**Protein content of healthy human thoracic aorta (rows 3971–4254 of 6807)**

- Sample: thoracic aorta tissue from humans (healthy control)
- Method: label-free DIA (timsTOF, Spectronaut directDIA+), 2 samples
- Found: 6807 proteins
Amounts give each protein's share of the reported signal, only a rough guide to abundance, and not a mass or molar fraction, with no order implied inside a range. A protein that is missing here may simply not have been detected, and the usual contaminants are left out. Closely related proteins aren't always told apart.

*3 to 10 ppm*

| Gene | Protein |
| --- | --- |
| A0A8I5KWQ7 | FERM domain-containing protein |
| AAMP | Angio-associated migratory cell protein |
| ACE2 | Angiotensin-converting enzyme 2 |
| ADAR | Double-stranded RNA-specific adenosine deaminase |
| ADARB1 | Double-stranded RNA-specific editase 1 |
| ADCY9 | Adenylate cyclase type 9 |
| ADGRA2 | Adhesion G protein-coupled receptor A2 |
| ADGRL2 | Adhesion G protein-coupled receptor L2 |
| ADHFE1 | Hydroxyacid-oxoacid transhydrogenase, mitochondrial |
| ADI1 | Acireductone dioxygenase |
| AKT1 | RAC-alpha serine/threonine-protein kinase |
| ALDOB | Fructose-bisphosphate aldolase B |
| ALG3 | Dol-P-Man:Man(5)GlcNAc(2)-PP-Dol alpha-1,3-mannosyltransferase |
| AMT | Aminomethyltransferase, mitochondrial |
| ANOS1 | Anosmin-1 |
| APH1B | Gamma-secretase subunit APH-1B |
| ARHGEF37 | Rho guanine nucleotide exchange factor 37 |
| ARHGEF6 | Rho guanine nucleotide exchange factor 6 |
| ARL6IP6 | ADP-ribosylation factor-like protein 6-interacting protein 6 |
| ARMCX3 | Armadillo repeat-containing X-linked protein 3 |
| ATE1 | Arginyl-tRNA--protein transferase 1 |
| ATM | Serine-protein kinase ATM |
| ATP1B2 | Sodium/potassium-transporting ATPase subunit beta-2 |
| ATP6AP2 | Renin receptor |
| ATP6V1D | V-type proton ATPase subunit D |
| ATP6V1G1 | V-type proton ATPase subunit G 1 |
| BAZ1B | Tyrosine-protein kinase BAZ1B |
| BCAT1 | Branched-chain-amino-acid aminotransferase, cytosolic |
| BNIP1 | Vesicle transport protein SEC20 |
| BUD31 | Protein BUD31 homolog |
| C17orf58 | UPF0450 protein C17orf58 |
| CADM3 | Cell adhesion molecule 3 |
| CASP3 | Caspase-3 |
| CBX5 | Chromobox protein homolog 5 |
| CCDC9 | Coiled-coil domain-containing protein 9 |
| CCDC91 | Coiled-coil domain-containing protein 91 |
| CD163L1 | Scavenger receptor cysteine-rich type 1 protein M160 |
| CDH19 | Cadherin-19 |
| CDK5RAP3 | CDK5 regulatory subunit-associated protein 3 |
| CDKN2AIP | CDKN2A-interacting protein |
| CEACAM1 | Cell adhesion molecule CEACAM1 |
| CENPV | Centromere protein V |
| CIAO3 | Cytosolic iron-sulfur assembly component 3 |
| CLEC12A | C-type lectin domain family 12 member A |
| CLSTN1 | Calsyntenin-1 |
| CNOT7 | CCR4-NOT transcription complex subunit 7 |
| COG5 | Conserved oligomeric Golgi complex subunit 5 |
| COMMD9 | COMM domain-containing protein 9 |
| COMTD1 | Catechol O-methyltransferase domain-containing protein 1 |
| COPZ1 | Coatomer subunit zeta-1 |
| COX15 | Heme A synthase COX15 |
| COX5A | Cytochrome c oxidase subunit 5A, mitochondrial |
| CPNE6 | Copine-6 |
| CPNE8 | Copine-8 |
| CSF1R | Macrophage colony-stimulating factor 1 receptor |
| CSTF3 | Cleavage stimulation factor subunit 3 |
| CTNNBL1 | Beta-catenin-like protein 1 |
| CTSA | Lysosomal protective protein |
| CTTNBP2NL | CTTNBP2 N-terminal-like protein |
| CUTC | Copper homeostasis protein cutC homolog |
| DCAF11 | DDB1- and CUL4-associated factor 11 |
| DCAF7 | DDB1- and CUL4-associated factor 7 |
| DCUN1D1 | DCN1-like protein 1 |
| DDX18 | ATP-dependent RNA helicase DDX18 |
| DDX21 | Nucleolar RNA helicase 2 |
| DDX39A | DExD-box helicase 39A |
| DGUOK | Deoxyguanosine kinase, mitochondrial |
| DNAJC25 | DnaJ homolog subfamily C member 25 |
| DRAP1 | Dr1-associated corepressor |
| ECE1 | Endothelin-converting enzyme 1 |
| EEF1E1 | Eukaryotic translation elongation factor 1 epsilon-1 |
| EMC6 | ER membrane protein complex subunit 6 |
| EPS8 | Epidermal growth factor receptor kinase substrate 8 |
| ERBIN | Erbin |
| ERH | Enhancer of rudimentary homolog |
| EXOSC4 | Exosome complex component RRP41 |
| FAM20B | Glycosaminoglycan xylosylkinase |
| FARP1 | FERM, ARHGEF and pleckstrin domain-containing protein 1 |
| FCSK | L-fucose kinase |
| FER | Tyrosine-protein kinase Fer |
| FIBP | Acidic fibroblast growth factor intracellular-binding protein |
| FMR1 | Fragile X messenger ribonucleoprotein 1 |
| FOXC1 | Forkhead box protein C1 |
| FXR2 | RNA-binding protein FXR2 |
| GABPA | GA-binding protein alpha chain |
| GAK | Cyclin-G-associated kinase |
| GCOM1 | GCOM1, MYZAP-POLR2M combined locus |
| GDAP2 | Ganglioside-induced differentiation-associated protein 2 |
| GLTP | Glycolipid transfer protein |
| GOLIM4 | Golgi integral membrane protein 4 |
| GP6 | Platelet glycoprotein VI |
| GPAT4 | Glycerol-3-phosphate acyltransferase 4 |
| GPM6B | Neuronal membrane glycoprotein M6-b |
| GRK6 | G protein-coupled receptor kinase 6 |
| GTF3C5 | General transcription factor 3C polypeptide 5 |
| GTPBP4 | GTP-binding protein 4 |
| HAMP | Hepcidin |
| HDAC7 | Histone deacetylase 7 |
| HMGA1 | High mobility group protein HMG-I/HMG-Y |
| HMGN4 | High mobility group nucleosome-binding domain-containing protein 4 |
| HPGDS | Hematopoietic prostaglandin D synthase |
| HPSE | Heparanase |
| HRC | Sarcoplasmic reticulum histidine-rich calcium-binding protein |
| HSPA13 | Heat shock 70 kDa protein 13 |
| IFNGR1 | Interferon gamma receptor 1 |
| IGFBP2 | Insulin-like growth factor-binding protein 2 |
| IGKV2-40/IGKV2D-40 | Immunoglobulin kappa variable 2-40 |
| INHBA | Inhibin beta A chain |
| INPP4A | Inositol polyphosphate-4-phosphatase type I A |
| ISCU | Iron-sulfur cluster assembly enzyme ISCU |
| KCTD21 | BTB/POZ domain-containing protein KCTD21 |
| KIF13A | Kinesin-like protein KIF13A |
| KLC4 | Kinesin light chain 4 |
| LCMT1 | Leucine carboxyl methyltransferase 1 |
| LGALS8 | Galectin-8 |
| LGI2 | Leucine-rich repeat LGI family member 2 |
| LIX1L | LIX1-like protein |
| LOXL4 | Lysyl oxidase homolog 4 |
| LRBA | LPS responsive beige-like anchor protein |
| LRRC25 | Leucine-rich repeat-containing protein 25 |
| LRRC32 | Transforming growth factor beta activator LRRC32 |
| MAN1A2 | Mannosyl-oligosaccharide 1,2-alpha-mannosidase IB |
| MAPKAPK2 | MAP kinase-activated protein kinase 2 |
| MARCKSL1 | MARCKS-related protein |
| MCAT | Malonyl-CoA-acyl carrier protein transacylase, mitochondrial |
| MEST | Mesoderm-specific transcript homolog protein |
| MICAL3 | [F-actin]-monooxygenase MICAL3 |
| MINK1 | Misshapen-like kinase 1 |
| MIPEP | Mitochondrial intermediate peptidase |
| MOXD1 | DBH-like monooxygenase protein 1 |
| MPG | DNA-3-methyladenine glycosylase |
| MPP7 | MAGUK p55 subfamily member 7 |
| MPV17 | Mitochondrial inner membrane protein Mpv17 |
| MRPL15 | Large ribosomal subunit protein uL15m |
| MRPL28 | Large ribosomal subunit protein bL28m |
| MRPS25 | Small ribosomal subunit protein mS25 |
| MRPS30 | Large ribosomal subunit protein mL65 |
| MTM1 | Myotubularin |
| MTMR10 | Myotubularin-related protein 10 |
| MYL4 | Myosin light chain 4 |
| NAAA | N-acylethanolamine-hydrolyzing acid amidase |
| NARS2 | Asparaginyl-tRNA synthetase |
| NAT10 | RNA cytidine acetyltransferase |
| NBAS | NBAS subunit of NRZ tethering complex |
| NCCRP1 | F-box only protein 50 |
| NCF1B/NCF1 | Putative neutrophil cytosol factor 1B |
| NCK2 | Cytoplasmic protein NCK2 |
| NDUFB7 | NADH dehydrogenase [ubiquinone] 1 beta subcomplex subunit 7 |
| NECAP1 | Adaptin ear-binding coat-associated protein 1 |
| NECTIN3 | Nectin-3 |
| NEMP1 | Nuclear envelope integral membrane protein 1 |
| NFATC2 | Nuclear factor of activated T-cells, cytoplasmic 2 |
| NFKB2 | Nuclear factor NF-kappa-B p100 subunit |
| NFXL1 | NF-X1-type zinc finger protein NFXL1 |
| NGLY1 | Peptide-N(4)-(N-acetyl-beta-glucosaminyl)asparagine amidase |
| NHLRC3 | NHL repeat-containing protein 3 |
| NHSL2 | NHS-like protein 2 |
| NINJ1 | Ninjurin-1 |
| NIP7 | 60S ribosome subunit biogenesis protein NIP7 homolog |
| NLN | Neurolysin, mitochondrial |
| NMRAL1 | NmrA-like family domain-containing protein 1 |
| NRP2 | Neuropilin-2 |
| NTRK2 | BDNF/NT-3 growth factors receptor |
| NUDT3 | Diphosphoinositol polyphosphate phosphohydrolase 1 |
| NUDT9 | ADP-ribose pyrophosphatase, mitochondrial |
| NUP50 | Nuclear pore complex protein Nup50 |
| NUP88 | Nuclear pore complex protein Nup88 |
| OGT | UDP-N-acetylglucosamine--peptide N-acetylglucosaminyltransferase 110 kDa subunit |
| OTULIN | Ubiquitin thioesterase otulin |
| OXR1 | Oxidation resistance protein 1 |
| PAAF1 | Proteasomal ATPase-associated factor 1 |
| PAFAH1B2 | Platelet-activating factor acetylhydrolase IB subunit alpha2 |
| PAPLN | Papilin |
| PARP12 | Protein mono-ADP-ribosyltransferase PARP12 |
| PCDH1 | Protocadherin-1 |
| PDGFB | Platelet-derived growth factor subunit B |
| PEX3 | Peroxisomal biogenesis factor 3 |
| PHF14 | PHD finger protein 14 |
| PHF2 | Lysine-specific demethylase PHF2 |
| PHKA2 | Phosphorylase b kinase regulatory subunit alpha, liver isoform |
| PIEZO1 | Piezo-type mechanosensitive ion channel component 1 |
| PLBD2 | Putative phospholipase B-like 2 |
| PLCB4 | 1-phosphatidylinositol 4,5-bisphosphate phosphodiesterase beta-4 |
| PLIN5 | Perilipin-5 |
| PLRG1 | Pleiotropic regulator 1 |
| PLXNB1 | Plexin-B1 |
| PNN | Pinin |
| PNPLA6 | Patatin-like phospholipase domain-containing protein 6 |
| PODNL1 | Podocan like 1 |
| POFUT2 | GDP-fucose protein O-fucosyltransferase 2 |
| POLDIP2 | Polymerase delta-interacting protein 2 |
| POLR2K | DNA-directed RNA polymerases I, II, and III subunit RPABC4 |
| PPIG | Peptidyl-prolyl cis-trans isomerase G |
| PPM1A | Protein phosphatase 1A |
| PPP2R2D | Serine/threonine-protein phosphatase 2A 55 kDa regulatory subunit B delta isoform |
| PRKAG2 | 5'-AMP-activated protein kinase subunit gamma-2 |
| PRKD1 | Serine/threonine-protein kinase D1 |
| PRPF4 | U4/U6 small nuclear ribonucleoprotein Prp4 |
| PSEN2 | Presenilin-2 |
| PSMD10 | 26S proteasome non-ATPase regulatory subunit 10 |
| PSPH | Phosphoserine phosphatase |
| PTDSS2 | Phosphatidylserine synthase 2 |
| PTPRU | Receptor-type tyrosine-protein phosphatase U |
| PUM1 | Pumilio homolog 1 |
| PWP1 | Periodic tryptophan protein 1 homolog |
| PWP2 | Periodic tryptophan protein 2 homolog |
| PXDC1 | PX domain-containing protein 1 |
| PXMP2 | Peroxisomal membrane protein 2 |
| RAB2B | Ras-related protein Rab-2B |
| RAB3IL1 | Guanine nucleotide exchange factor for Rab-3A |
| RAB6B | Ras-related protein Rab-6B |
| RASA3 | Ras GTPase-activating protein 3 |
| RBM12 | RNA-binding protein 12 |
| RCC1 | Regulator of chromosome condensation |
| RELCH | RAB11-binding protein RELCH |
| RFC4 | Replication factor C subunit 4 |
| RFC5 | Replication factor C subunit 5 |
| RIPK1 | Receptor-interacting serine/threonine-protein kinase 1 |
| RPLP1 | Large ribosomal subunit protein P1 |
| RPRD1B | Regulation of nuclear pre-mRNA domain-containing protein 1B |
| SAFB2 | Scaffold attachment factor B2 |
| SARDH | Sarcosine dehydrogenase, mitochondrial |
| SCARA3 | Scavenger receptor class A member 3 |
| SEPHS1 | Selenide, water dikinase 1 |
| SEPTIN6 | Septin-6 |
| SERPINA10 | Protein Z-dependent protease inhibitor |
| SESTD1 | SEC14 domain and spectrin repeat-containing protein 1 |
| SETD3 | Actin-histidine N-methyltransferase |
| SHBG | Sex hormone-binding globulin |
| SIPA1 | Signal-induced proliferation-associated protein 1 |
| SIRT5 | NAD-dependent protein deacylase sirtuin-5, mitochondrial |
| SLC15A4 | Solute carrier family 15 member 4 |
| SLC1A4 | Neutral amino acid transporter A |
| SLC2A3 | Solute carrier family 2, facilitated glucose transporter member 3 |
| SLC38A10 | Solute carrier family 38 member 10 |
| SLC66A3 | Solute carrier family 66 member 3 |
| SLC9A1 | Sodium/hydrogen exchanger 1 |
| SLC9A6 | Sodium/hydrogen exchanger 6 |
| SMARCD2 | SWI/SNF-related matrix-associated actin-dependent regulator of chromatin subfamily D member 2 |
| SMPD4 | Sphingomyelin phosphodiesterase 4 |
| SPTLC2 | Serine palmitoyltransferase 2 |
| STAM | Signal transducing adapter molecule 1 |
| STK4 | Serine/threonine-protein kinase 4 |
| STRN4 | Striatin-4 |
| SYNGR3 | Synaptogyrin-3 |
| TAMM41 | Phosphatidate cytidylyltransferase, mitochondrial |
| TBC1D1 | TBC1 domain family member 1 |
| TBC1D2B | TBC1 domain family member 2B |
| TBL3 | Transducin beta-like protein 3 |
| TCEAL3 | Transcription elongation factor A protein-like 3 |
| TCIRG1 | V-type proton ATPase 116 kDa subunit a 3 |
| TCOF1 | Treacle protein |
| TEAD3 | Transcriptional enhancer factor TEF-5 |
| TEX10 | Testis-expressed protein 10 |
| TEX264 | Testis-expressed protein 264 |
| TGFBR3 | Transforming growth factor beta receptor type 3 |
| THOC3 | THO complex subunit 3 |
| TIMM17B | Mitochondrial import inner membrane translocase subunit Tim17-B |
| TMA7 | Translation machinery-associated protein 7 |
| TOP2B | DNA topoisomerase 2-beta |
| TRADD | Tumor necrosis factor receptor type 1-associated DEATH domain protein |
| TRAPPC3 | Trafficking protein particle complex subunit 3 |
| TRAPPC9 | Trafficking protein particle complex subunit 9 |
| TRIM26 | Tripartite motif-containing protein 26 |
| TRIM38 | E3 ubiquitin-protein ligase TRIM38 |
| TUBGCP3 | Gamma-tubulin complex component 3 |
| TWSG1 | Twisted gastrulation protein homolog 1 |
| UBE3A | Ubiquitin-protein ligase E3A |
| UPRT | Uracil phosphoribosyltransferase homolog |
| UQCC1 | Ubiquinol-cytochrome c reductase complex assembly factor 1 |
| USE1 | Vesicle transport protein USE1 |
| USP8 | Ubiquitin carboxyl-terminal hydrolase 8 |
| UTP4 | U3 small nucleolar RNA-associated protein 4 homolog |
| VAMP8 | Vesicle-associated membrane protein 8 |
| VPS50 | Syndetin |
| WDR12 | Ribosome biogenesis protein WDR12 |
| WDR91 | WD repeat-containing protein 91 |
| WNK1 | Serine/threonine-protein kinase WNK1 |
| WRNIP1 | ATPase WRNIP1 |
| XPNPEP3 | Xaa-Pro aminopeptidase 3 |
| YME1L1 | ATP-dependent zinc metalloprotease YME1L1 |
| ZC3H15 | Zinc finger CCCH domain-containing protein 15 |
| ZFPL1 | Zinc finger protein-like 1 |
| ZNF326 | DBIRD complex subunit ZNF326 |